# Proteins from whole Drosophila melanogaster lysate captured by 5'-triphosphate versus 5'-hydroxyl double-stranded RNA

Whole-fly lysates were incubated with beads carrying in vitro transcribed double-stranded RNA bearing a 5' triphosphate, a hallmark of many viral RNAs. Bound proteins were compared with those captured by the same duplex carrying a 5' hydroxyl. In mammals, 5'-triphosphate RNA is sensed by RIG-I, but flies lack this receptor, so any end-specific binders here must recognise the triphosphate by other means.

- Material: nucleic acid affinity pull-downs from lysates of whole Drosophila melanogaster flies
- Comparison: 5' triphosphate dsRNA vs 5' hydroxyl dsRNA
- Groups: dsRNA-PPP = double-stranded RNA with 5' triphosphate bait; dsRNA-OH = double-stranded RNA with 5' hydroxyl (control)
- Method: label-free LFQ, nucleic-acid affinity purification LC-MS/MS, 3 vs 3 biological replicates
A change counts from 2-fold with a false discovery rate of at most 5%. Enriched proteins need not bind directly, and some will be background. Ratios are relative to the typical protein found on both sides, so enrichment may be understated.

Of 657 proteins compared, 17 were enriched.

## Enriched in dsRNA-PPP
{"symbol": "Klp10A", "accession": "Q960Z0", "name": "Kinesin-like protein Klp10A", "fold": "860×", "consistent_replicates": "3/3"}
{"symbol": "Dmel\\CG10237", "accession": "Q9VIW5", "name": "LD41874p", "fold": "58×", "consistent_replicates": "3/3"}
{"symbol": "ATPsynG", "accession": "Q9VKM3", "name": "ATP synthase subunit g", "fold": "57×", "consistent_replicates": "3/3"}
{"symbol": "pix", "accession": "Q9VSS1", "name": "Protein Pixie", "fold": "53×", "consistent_replicates": "3/3"}
{"symbol": "ATPsynCF6", "accession": "Q24407", "name": "ATP synthase-coupling factor 6, mitochondrial", "fold": "53×", "consistent_replicates": "3/3"}
{"symbol": "Dmel\\CG5973", "accession": "Q9VM11", "name": "HL01515p", "fold": "48×", "consistent_replicates": "3/3"}
{"symbol": "ATPsynB", "accession": "Q94516", "name": "ATP synthase subunit b, mitochondrial", "fold": "36×", "consistent_replicates": "3/3"}
{"symbol": "ATPsynD", "accession": "Q24251", "name": "ATP synthase subunit d, mitochondrial", "fold": "26×", "consistent_replicates": "3/3"}
{"symbol": "ATPsynE", "accession": "O77134", "name": "ATP synthase F(0) complex subunit e, mitochondrial", "fold": "18×", "consistent_replicates": "3/3"}
{"symbol": "blw", "accession": "P35381", "name": "ATP synthase subunit alpha, mitochondrial", "fold": "9.6×", "consistent_replicates": "3/3"}
{"symbol": "ATPsynF", "accession": "Q9W141", "name": "Putative ATP synthase subunit f, mitochondrial", "fold": "8.4×", "consistent_replicates": "3/3"}
{"symbol": "futsch", "accession": "Q9W596", "name": "Microtubule-associated protein futsch", "fold": "8×", "consistent_replicates": "3/3"}
{"symbol": "ATPsynO", "accession": "Q24439", "name": "ATP synthase subunit O, mitochondrial", "fold": "5.8×", "consistent_replicates": "3/3"}
{"symbol": "sun", "accession": "Q9VXN2", "name": "Protein stunted", "fold": "5.7×", "consistent_replicates": "3/3"}
{"symbol": "ATPsyndelta", "accession": "Q9W2X6", "name": "ATP synthase F(1) complex subunit delta, mitochondrial", "fold": "5.6×", "consistent_replicates": "3/3"}
{"symbol": "ATPsynbeta", "accession": "Q05825", "name": "ATP synthase subunit beta, mitochondrial", "fold": "3.6×", "consistent_replicates": "3/3"}
{"symbol": "ATPsyngamma", "accession": "O01666", "name": "ATP synthase subunit gamma, mitochondrial", "fold": "3.3×", "consistent_replicates": "3/3"}

Many enriched proteins bind ATP or other nucleotides. These include numerous subunits of mitochondrial ATP synthase from both the catalytic and membrane portions, which probably co-purify as an intact complex, the kinesin Klp10A, and Pixie, the fly homolog of the ABC ATPase ABCE1. The microtubule-associated protein futsch is also enriched. The triphosphate end may therefore be recognised partly as a nucleotide mimic rather than as a viral signature.